Title: Astrocyte-TurboID biotinylated proteins versus tdTomato control pull-downs from isolated mouse cortical blood vessels after PBS injection (1 to 257 of 515)

Mice expressing the biotin ligase TurboID in astrocytes, or a tdTomato control, received biotin and PBS before cortical blood vessels were isolated from one hemisphere. Because astrocyte endfeet wrap brain vessels and stay attached during isolation, streptavidin capture of biotinylated proteins from the vessel homogenate samples the endfoot compartment. The control pull-down defines background from naturally biotinylated proteins and bead binders.

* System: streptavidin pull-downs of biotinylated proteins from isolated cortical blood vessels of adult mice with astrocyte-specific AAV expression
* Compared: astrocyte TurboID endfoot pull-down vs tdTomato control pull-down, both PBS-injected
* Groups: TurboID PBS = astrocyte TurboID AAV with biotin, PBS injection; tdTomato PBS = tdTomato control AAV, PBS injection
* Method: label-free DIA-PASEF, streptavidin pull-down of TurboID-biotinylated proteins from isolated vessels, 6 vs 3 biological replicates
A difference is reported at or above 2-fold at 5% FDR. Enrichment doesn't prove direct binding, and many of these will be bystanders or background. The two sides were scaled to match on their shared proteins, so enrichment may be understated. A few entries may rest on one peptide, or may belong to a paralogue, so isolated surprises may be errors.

Of 1113 proteins compared, 515 were enriched.

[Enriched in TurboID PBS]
symbol	fold change	consistent replicates
Farp1	7.2x	6/6
Slc1a2	7.1x	6/6
Slc4a4	6.5x	6/6
Slc38a3	6.1x	6/6
Myo6	6x	6/6
Pik3c2a	5.8x	6/6
Slc44a1	5.4x	6/6
Slc3a2	5.1x	6/6
Snta1	4.9x	6/6
Stum	4.8x	6/6
Trp53i11	4.7x	6/6
Plp1	4.4x	6/6
Sacm1l	4.3x	6/6
Mtch2	4.3x	6/6
Cldn10	4.2x	6/6
Slc6a11	4.1x	6/6
Ahcyl1	4.1x	6/6
Gpr158	4x	6/6
Cacng2	4x	6/6
Slc25a5	4x	6/6
Gpm6b	3.9x	6/6
Gabrg2	3.9x	6/6
Dtna	3.9x	6/6
Sfxn3	3.9x	6/6
Lpgat1	3.8x	6/6
Zmpste24	3.8x	6/6
Atp2b1	3.8x	6/6
Slc16a1	3.7x	6/6
Rac1	3.7x	6/6
Hepacam	3.7x	6/6
Slc25a3	3.7x	6/6
Gabra1	3.6x	6/6
Cldn11	3.6x	6/6
Sv2b	3.6x	6/6
Tjp1	3.6x	6/6
Gbp5	3.5x	6/6
Opa3	3.5x	6/6
Cadm4	3.5x	6/6
Slc25a4	3.5x	6/6
Slc12a5	3.5x	6/6
Kcna1	3.5x	6/6
Gabrb2	3.4x	6/6
Dhx9	3.4x	6/6
Atp2b2	3.4x	6/6
Gabra3	3.4x	6/6
Atp1a3	3.4x	6/6
Add3	3.4x	6/6
Sfxn5	3.4x	6/6
Nrxn1	3.4x	6/6
Rab3a	3.4x	6/6
Atp1a2	3.3x	6/6
Sorbs1	3.3x	6/6
Slc8a2	3.3x	6/6
Mtnd1	3.3x	6/6
Slc4a10	3.3x	6/6
Cltc	3.3x	6/6
Scamp5	3.3x	6/6
Slc25a22	3.2x	6/6
Arl6ip5	3.2x	6/6
Mpc2	3.2x	6/6
Scamp4	3.2x	6/6
Slc2a1	3.2x	6/6
Mog	3.1x	6/6
Ap2m1	3.1x	6/6
Atp1a1	3.1x	6/6
Lclat1	3x	6/6
Cnp	3x	6/6
Cav1	3x	6/6
Ctnnb1	3x	6/6
Sv2a	3x	6/6
Reep5	3x	6/6
Gria2	3x	6/6
Tm9sf2	3x	6/6
Slc1a4	3x	6/6
Praf2	2.9x	6/6
Cntnap1	2.9x	6/6
Atp6v0a1	2.9x	6/6
Prkcb	2.9x	6/6
Cds2	2.9x	6/6
Dpp10	2.9x	6/6
Coro2b	2.9x	6/6
Mtch1	2.8x	6/6
Smpd3	2.8x	6/6
Rpl3	2.8x	6/6
Rtn3	2.8x	6/6
Tspan2	2.8x	6/6
Rtn1	2.8x	6/6
Ctnnd2	2.8x	6/6
Slc6a1	2.8x	6/6
Ncam1	2.8x	6/6
Slc17a7	2.8x	6/6
Slc4a1	2.8x	6/6
Rab33b	2.7x	6/6
Acsl1	2.7x	6/6
Slc30a9	2.7x	6/6
Mal2	2.7x	6/6
Rab8a	2.7x	6/6
Rab3c	2.7x	6/6
Gpr37l1	2.7x	6/6
Rps27	2.7x	6/6
Maoa	2.7x	6/6
Lsmem1	2.7x	6/6
Atp6v0c	2.6x	6/6
Slc9a1	2.6x	6/6
Acsl6	2.6x	6/6
Slc24a4	2.6x	6/6
Gnao1	2.6x	6/6
Slc8a1	2.6x	6/6
Ndufb11	2.6x	6/6
Gria3	2.5x	6/6
Ap2s1	2.5x	6/6
Syngr3	2.5x	6/6
Mgst3	2.5x	6/6
Slc32a1	2.5x	6/6
Slc25a11	2.5x	6/6
Mcu	2.5x	6/6
Kcnma1	2.5x	6/6
Cyfip2	2.4x	6/6
Rpn2	2.4x	6/6
Syngr1	2.4x	6/6
Endod1	2.4x	6/6
Lgi1	2.4x	6/6
Atp8a1	2.4x	6/6
Dpp6	2.3x	6/6
Slc25a18	2.3x	6/6
Epb41l2	2.3x	6/6
Slc30a3	2.3x	6/6
Ndufs7	2.3x	6/6

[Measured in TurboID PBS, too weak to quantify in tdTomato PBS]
symbol	replicates detected
Slc6a6	5/6
Cr1l	6/6
Dag1	6/6
Ptprd	6/6
Stim1	6/6
Cept1	6/6
Maco1	5/6
Slc12a2	6/6
Hsdl1	6/6
Stxbp5l	6/6
Timm44	6/6
Spcs1	6/6
Lamtor1	6/6
Slco1c1	6/6
Wfs1	6/6
Mlec	6/6
Asb6	6/6
Sypl1	6/6
Ghitm	6/6
Clmn	6/6
Ndufa11	6/6
Agpat3	6/6
Fundc2	6/6
Slc6a9	6/6
Abcg2	6/6
Tmem33	6/6
Ndufa1	5/6
Atp1a4	5/6
Fmn2	6/6
Slitrk2	6/6
Kcnj3	6/6
Atp11b	6/6
Hcn2	6/6
Ptpra	6/6
Mrs2	6/6
Rag1	5/6
Dnajc24	5/6
Abcd3	6/6
Rab1b	6/6
Steap3	6/6
Afdn	6/6
Acbd5	6/6
Tapt1	6/6
Pzp	5/6
Reep2	6/6
Plxna4	6/6
Clcn4	6/6
Rhot2	6/6
Kcnc1	6/6
Mpc1	6/6
Neo1	6/6
Dgke	6/6
Itgb8	6/6
Dmd	6/6
Timm22	6/6
Dnajb7	5/6
Smarca4	6/6
Surf4	6/6
Reep1	6/6
Tecpr1	6/6
Stt3b	6/6
Atp9a	6/6
Tmem160	6/6
Ei24	6/6
Padi2	6/6
Cpsf1	5/6
Slc7a10	6/6
Amotl1	5/6
Slc30a1	6/6
Kdsr	6/6
Egfr	6/6
Efr3b	6/6
Cpt1a	6/6
Lgi3	6/6
Aifm1	6/6
Sema4a	6/6
Dst	6/6
Esyt1	6/6
Ankle2	6/6
Shisa9	6/6
Mfsd6	5/6
Macf1	6/6
Yes1	6/6
Snap47	6/6
Fxr1	6/6
Trappc9	6/6
Rer1	6/6
Slc4a8	6/6
Tm9sf3	6/6
Adgra1	5/6
Ubac2	5/6
Rab12	6/6
Hsd17b10	6/6
Slc22a23	6/6
Gpr162	6/6
Slc6a7	6/6
Gdpd1	6/6
Tomm40l	6/6
Slc6a13	6/6
Esyt2	6/6
Kcnc2	6/6
Gpaa1	6/6
Ctnna1	6/6
Stom	6/6
Appl2	6/6
Ssr3	5/6
Slc7a14	6/6
Slc20a2	6/6
Pld2	6/6
Mlc1	6/6
Plxna2	6/6
Kcnq2	6/6
Slc13a5	6/6
Mical1	6/6
Slc7a8	6/6
Slc25a44	6/6
Ptprm	6/6
Ppp1r9b	6/6
Cntnap2	6/6
Mtfr1l	6/6
L2hgdh	6/6
Vkorc1	5/6
Gjb6	6/6
Degs1	6/6
Atp5mj	6/6
Abcd2	6/6
Eif3b	6/6
Slc15a2	6/6
Kirrel3	6/6

Endfoot components stand out, including the dystrophin-associated proteins Snta1, Dtna and Dag1 and astrocytic transporters Slc1a2, Slc4a4, Slc38a3, Slc6a11, Slc16a1 and Slc12a2. Neuronal receptor subunits (Gabrg2, Gabra3, Cacng2) and the myelin protein Plp1 are also enriched, so the vessel preparations likely carry some adjoining parenchyma or other astrocyte processes. The control pull-downs detect far fewer proteins, so many rows detected only with TurboID reflect low background.